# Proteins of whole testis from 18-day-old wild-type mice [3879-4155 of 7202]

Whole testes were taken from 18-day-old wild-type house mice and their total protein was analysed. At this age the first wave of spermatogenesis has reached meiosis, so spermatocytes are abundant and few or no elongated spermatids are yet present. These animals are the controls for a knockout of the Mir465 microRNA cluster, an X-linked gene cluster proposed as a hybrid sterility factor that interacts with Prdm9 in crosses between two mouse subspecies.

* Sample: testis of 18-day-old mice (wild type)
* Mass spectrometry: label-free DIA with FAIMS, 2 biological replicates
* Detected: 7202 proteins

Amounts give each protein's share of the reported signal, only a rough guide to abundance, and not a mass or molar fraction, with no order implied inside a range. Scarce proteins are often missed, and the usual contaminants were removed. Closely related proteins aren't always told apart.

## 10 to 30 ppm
Phospholipid-transporting ATPase ABCA1 (Abca1); Acetyl-CoA carboxylase 2 (Acacb); Acyl-coenzyme A thioesterase 2, mitochondrial (Acot2); Peroxisomal acyl-coenzyme A oxidase 3 (Acox3); Acrosin-binding protein (Acrbp); Acylphosphatase-1 (Acyp1); Arf-GAP with GTPase, ANK repeat and PH domain-containing protein 3 (Agap3); Agrin (Agrn); Adenylate kinase 4, mitochondrial (Ak4); Dol-P-Glc:Glc(2)Man(9)GlcNAc(2)-PP-Dol alpha-1,2-glucosyltransferase (Alg10b); Amyloid beta precursor like protein 2 (Aplp2); Amyloid-beta precursor protein (App); Arf-GAP with Rho-GAP domain, ANK repeat and PH domain-containing protein 1 (Arap1); ADP-ribosylation factor GTPase-activating protein 1 (Arfgap1); Rho GTPase-activating protein 29 (Arhgap29); Rho guanine nucleotide exchange factor 10 (Arhgef10); AT-rich interactive domain-containing protein 1B (Arid1b); Beta-arrestin-2 (Arrb2).
Activating signal cointegrator 1 complex subunit 1 (Ascc1); ATPase family AAA domain-containing protein 2 (Atad2); Arginyl-tRNA--protein transferase 1 (Ate1); Autophagy-related protein 2 homolog A (Atg2a); Aurora kinase B (Aurkb); Beta-1,4-galactosyltransferase 7 (B4galt7); BRISC and BRCA1-A complex member 2 (Babam2); Bromodomain adjacent to zinc finger domain protein 1A (Baz1a); Beclin-1 (Becn1); BMP-2-inducible protein kinase (Bmp2k); Vesicle transport protein SEC20 (Bnip1); BLOC-1-related complex subunit 7 (Borcs7); Breast cancer metastasis-suppressor 1-like protein (Brms1l); Butyrophilin-like protein 10 (Btnl10); Mitotic checkpoint serine/threonine-protein kinase BUB1 (Bub1); Caspase activity and apoptosis inhibitor 1 (Caap1); N-acetylneuraminate (7)9-O-acetyltransferase (Casd1); Coiled-coil domain-containing protein 160 (Ccdc160).
PAT complex subunit CCDC47 (Ccdc47); Ubiquitin-conjugating enzyme E2 R1 (Cdc34); Cyclin-dependent kinase 16 (Cdk16); Cyclin-dependent kinase inhibitor 1B (Cdkn1b); Phosphatidate cytidylyltransferase 2 (Cds2); Centrosomal protein 43 (Cep43); Centrosomal protein of 85 kDa (Cep85); Ceramide synthase 2 (Cers2); Cilia- and flagella-associated protein 298 (Cfap298); Cilia- and flagella-associated protein 418 (Cfap418); CGG triplet repeat-binding protein 1 (Cggbp1); Chloride channel protein 2 (Clcn2); H(+)/Cl(-) exchange transporter 7 (Clcn7); Dual specificity protein kinase CLK3 (Clk3); Carboxymethylenebutenolidase homolog (Cmbl); Coilin (Coil); COP9 signalosome complex subunit 7b (Cops7b); 2-methoxy-6-polyprenyl-1,4-benzoquinol methylase, mitochondrial (Coq5).
Cytochrome c oxidase subunit 5B, mitochondrial (Cox5b); Dipeptidyl peptidase 1 (Ctsc); Cytochrome P450 20A1 (Cyp20a1); DDB1- and CUL4-associated factor 7 (Dcaf7); DCN1-like protein 4 (Dcun1d4); DNA damage-binding protein 2 (Ddb2); Probable ATP-dependent RNA helicase DDX41 (Ddx41); Probable ATP-dependent RNA helicase DDX49 (Ddx49); DENN domain-containing protein 10 (Dennd10); DENN domain-containing protein 5A (Dennd5a); Deoxyhypusine synthase (Dhps); Protein diaphanous homolog 1 (Diaph1); Dynein axonemal assembly factor 9 (Dnaaf9); Dynamin-binding protein (Dnmbp); Diphthine methyl ester synthase (Dph5); EEF1A lysine methyltransferase 1 (Eef1akmt1); EGF-containing fibulin-like extracellular matrix protein 1 (Efemp1); Epidermal growth factor receptor (Egfr).
Ectonucleotide pyrophosphatase/phosphodiesterase family member 5 (Enpp5); Epsin-2 (Epn2); Epidermal growth factor receptor kinase substrate 8 (Eps8); GTPase Era, mitochondrial (Eral1); Erlin-1 (Erlin1); Extraembryonic, spermatogenesis, homeobox 1 (Esx1); Ecotropic viral integration site 5 like (Evi5l); Fatty-acid amide hydrolase 1 (Faah); Protein FAM50A (Fam50a); Fanconi anemia group I protein homolog (Fanci); F-box/LRR-repeat protein 20 (Fbxl20); F-box only protein 4 (Fbxo4); F-box and WD-40 domain protein 9 (Fbxw9); Ketosamine-3-kinase (Fn3krp); Formin-binding protein 1-like (Fnbp1l); Formin-binding protein 4 (Fnbp4); UAP56-interacting factor (Fyttd1); Glutamyl-tRNA(Gln) amidotransferase subunit C, mitochondrial (Gatc).
PDZ domain-containing protein GIPC1 (Gipc1); mRNA export factor GLE1 (Gle1); Golgi SNAP receptor complex member 2 (Gosr2); Glutathione S-transferase kappa 1 (Gstk1); General transcription factor 3C polypeptide 1 (Gtf3c1); General transcription factor 3C polypeptide 2 (Gtf3c2); H2B.W histone 2 (H2bw2); HAUS augmin-like complex subunit 3 (Haus3); HBS1-like protein (Hbs1l); HEAT repeat-containing protein 5A (Heatr5a); E3 ubiquitin-protein ligase HERC2 (Herc2); Abasic site processing protein HMCES (Hmces); Heat shock 70 kDa protein 12B (Hspa12b); Immunoglobulin-binding protein 1 (Igbp1); Ig gamma-3 chain C region (Ighg3); Protein IMPACT (Impact); Integrin alpha-1 (Itga1); Junctional adhesion molecule B (Jam2).
Bifunctional arginine demethylase and lysyl-hydroxylase JMJD6 (Jmjd6); Lysine-specific demethylase 3A (Kdm3a); Lysine-specific demethylase 4B (Kdm4b); Dyslexia-associated protein KIAA0319-like protein (Kiaa0319l); Uncharacterized protein KIAA2013 (Kiaa2013); Ribosomal biogenesis protein LAS1L (Las1l); Lipase maturation factor 2 (Lmf2); Lipolysis-stimulated lipoprotein receptor (Lsr); Lysophospholipase-like protein 1 (Lyplal1); E3 ubiquitin-protein transferase MAEA (Maea); MAGE family member A10 (Magea10); Protein MAK16 homolog (Mak16); Mitogen-activated protein kinase-binding protein 1 (Mapkbp1); Muscleblind-like protein 2 (Mbnl2); Methyl-CpG-binding protein 2 (Mecp2); Mediator of RNA polymerase II transcription subunit 6 (Med6); 7SK snRNA methylphosphate capping enzyme (Mepce); Methyltransferase-like 26 (Mettl26).
Methyltransferase like 27 (Mettl27); N(6)-adenosine-methyltransferase catalytic subunit METTL3 (Mettl3); Major facilitator superfamily domain-containing protein 10 (Mfsd10); MOB-like protein phocein (Mob4); Adenylyltransferase and sulfurtransferase MOCS3 (Mocs3); Maestro heat-like repeat-containing protein family member 1 (Mroh1); Large ribosomal subunit protein uL1m (Mrpl1); Large ribosomal subunit protein uL11m (Mrpl11); Large ribosomal subunit protein bL20m (Mrpl20); Large ribosomal subunit protein uL23m (Mrpl23); Large ribosomal subunit protein mL40 (Mrpl40); Large ribosomal subunit protein mL55 (Mrpl55); Small ribosomal subunit protein uS3m (Mrps24); Small ribosomal subunit protein mS35 (Mrps35); Phosphatidylinositol-3-phosphate phosphatase MTMR1 (Mtmr1); Poly(A) RNA polymerase, mitochondrial (Mtpap); N-alpha-acetyltransferase 20 (Naa20); N-alpha-acetyltransferase 30 (Naa30).
NGFI-A-binding protein 1 (Nab1); Serine/threonine-protein kinase Nek7 (Nek7); NF-kappa-B inhibitor beta (Nfkbib); Nuclear transcription factor, X-box binding-like 1 (Nfxl1); Nuclear transcription factor Y subunit gamma (Nfyc); Protein Niban 2 (Niban2); NF-kappa-B inhibitor-interacting Ras-like protein 2 (Nkiras2); NmrA-like family domain-containing protein 1 (Nmral1); Nucleolar protein 14 (Nop14); Probable aminopeptidase NPEPL1 (Npepl1); Nuclear exosome regulator NRDE2 (Nrde2); Nuclear respiratory factor 1 (Nrf1); 5'-nucleotidase domain-containing protein 1 (Nt5dc1); NudC domain-containing protein 2 (Nudcd2); NudC domain-containing protein 3 (Nudcd3); Numb-like protein (Numbl); Origin recognition complex subunit 5 (Orc5); Ubiquitin thioesterase otulin (Otulin).
Ig kappa chain V-II region 26-10 (P01631); Phosphofurin acidic cluster sorting protein 2 (Pacs2); Ethanolamine-phosphate cytidylyltransferase (Pcyt2); 2',5'-phosphodiesterase 12 (Pde12); Peroxisomal ATPase PEX1 (Pex1); Peroxisomal biogenesis factor 3 (Pex3); Phagosome assembly factor 1 (Phaf1); Phosphatidylinositol 3-kinase catalytic subunit type 3 (Pik3c3); 1-phosphatidylinositol 3-phosphate 5-kinase (Pikfyve); Pyruvate kinase PKLR (Pklr); DNA polymerase beta (Polb); DNA polymerase epsilon catalytic subunit A (Pole); DNA-directed RNA polymerases I and III subunit RPAC2 (Polr1d); DNA-directed RNA polymerases I, II, and III subunit RPABC3 (Polr2h); Protein O-linked-mannose beta-1,2-N-acetylglucosaminyltransferase 1 (Pomgnt1); Peptidyl-prolyl cis-trans isomerase-like 4 (Ppil4); Protein kinase C beta type (Prkcb); DNA-dependent protein kinase catalytic subunit (Prkdc).
Protein arginine N-methyltransferase 3 (Prmt3); Prostamide/prostaglandin F synthase (Prxl2b); Pyridine nucleotide-disulfide oxidoreductase domain-containing protein 2 (Pyroxd2); Rab11 family-interacting protein 2 (Rab11fip2); Rab11 family-interacting protein 5 (Rab11fip5); Geranylgeranyl transferase type-2 subunit alpha (Rabggta); E3 ubiquitin-protein ligase RAD18 (Rad18); RAF proto-oncogene serine/threonine-protein kinase (Raf1); RalA-binding protein 1 (Ralbp1); Ras GTPase-activating protein 2 (Rasa2); E3 ubiquitin-protein ligase RBBP6 (Rbbp6); RNA-binding protein 5 (Rbm5); Retinol dehydrogenase 14 (Rdh14); Rho-related GTP-binding protein RhoB (Rhob); Mitochondrial Rho GTPase 2 (Rhot2); Rhophilin-2 (Rhpn2); Chaperone Ric-8A (Ric8a); Serine/threonine-protein kinase RIO3 (Riok3).
Regulator of microtubule dynamics protein 1 (Rmdn1); E3 ubiquitin-protein ligase RNF138 (Rnf138); E3 ubiquitin-protein ligase RNF170 (Rnf170); mRNA-capping enzyme (Rngtt); Ras-related GTP-binding protein C (Rragc); Ribonucleoside-diphosphate reductase subunit M2 (Rrm2); Sterile alpha motif domain-containing protein 1 (Samd1); Histone deacetylase complex subunit SAP130 (Sap130); SR-related and CTD-associated factor 8 (Scaf8); Secernin-3 (Scrn3); Sec24 related gene family, member D (S. cerevisiae) (Sec24d); Semaphorin-7A (Sema7a); Sestrin-2 (Sesn2); Histone-lysine N-methyltransferase SETDB1 (Setdb1); SH2B adapter protein 1 (Sh2b1); Signal-induced proliferation-associated 1-like protein 3 (Sipa1l3); Kidney mitochondrial carrier protein 1 (Slc25a30); Solute carrier family 2, facilitated glucose transporter member 1 (Slc2a1).
Ribosome biogenesis protein SLX9 homolog (Slx9); Mothers against decapentaplegic homolog 4 (Smad4); Small acidic protein (Smap); Synaptosomal-associated protein 47 (Snap47); Sorting nexin-18 (Snx18); Sorbin and SH3 domain-containing protein 2 (Sorbs2); Spermatogenesis-associated protein 22 (Spata22); Serine/arginine repetitive matrix protein 1 (Srrm1); STARD3 N-terminal-like protein (Stard3nl); Signal transducer and activator of transcription 5B (Stat5b); Stromal interaction molecule 2 (Stim2); Serine/threonine-protein kinase 16 (Stk16); Syntaxin-8 (Stx8); TGF-beta-activated kinase 1 and MAP3K7-binding protein 1 (Tab1); Transcription initiation factor TFIID subunit 1 (Taf1); Serine/threonine-protein kinase TAO2 (Taok2); Transmembrane anterior posterior transformation protein 1 (Tapt1); TBC1 domain family member 10B (Tbc1d10b).
TBC1 domain family member 23 (Tbc1d23); TBC1 domain family member 8B (Tbc1d8b); Tubulin-specific chaperone E (Tbce); TATA-box-binding protein (Tbp); Cell adhesion molecule TCAM-1 (Tcam1); Tudor domain-containing protein 1 (Tdrd1); Testis-expressed protein 12 (Tex12); Transducin-like enhancer protein 3 (Tle3); Transmembrane protein 135 (Tmem135); Putative divalent cation/proton antiporter TMEM165 (Tmem165); Transmembrane protein 70, mitochondrial (Tmem70); Trimethyllysine dioxygenase, mitochondrial (Tmlhe); Traf2 and NCK-interacting protein kinase (Tnik); DNA topoisomerase 3-beta-1 (Top3b); DNA topoisomerase 2-binding protein 1 (Topbp1); Transformer-2 protein homolog beta (Tra2b); Translocating chain-associated membrane protein 1 (Tram1); Trafficking protein particle complex 8 (Trappc8).
TRIO and F-actin-binding protein (Triobp); Thyroid receptor-interacting protein 6 (Trip6); tRNA (guanine(27)-N(2))-dimethyltransferase (Trmt1l); Tetraspanin-14 (Tspan14); U5 small nuclear ribonucleoprotein TSSC4 (Tssc4); Thioredoxin, mitochondrial (Txn2); Non-receptor tyrosine-protein kinase TYK2 (Tyk2); UDP-N-acetylhexosamine pyrophosphorylase (Uap1); Ubiquitin-conjugating enzyme E2 J1 (Ube2j1); Ubiquitin-protein ligase E3B (Ube3b); Ubiquitin-like protein 3 (Ubl3); UBX domain-containing protein 4 (Ubxn4); Ubiquitin carboxyl-terminal hydrolase 32 (Usp32); Vitamin K epoxide reductase complex subunit 1-like protein 1 (Vkorc1l1); Vacuolar protein sorting-associated protein 33A (Vps33a); VPS35 endosomal protein-sorting factor-like (Vps35l); tRNA (guanine-N(7)-)-methyltransferase non-catalytic subunit WDR4 (Wdr4); WD repeat-containing protein 55 (Wdr55).
WD repeat-containing protein 70 (Wdr70); X-linked lymphocyte-regulated protein 3C (Xlr3c/Xlr3b); Zinc finger CCCH-type antiviral protein 1 (Zc3hav1); Zinc finger MYM-type protein 3 (Zmym3); E3 ubiquitin-protein ligase ZNF598 (Znf598); NFX1-type zinc finger-containing protein 1 (Znfx1); Protein zyg-11 homolog A (Zyg11a).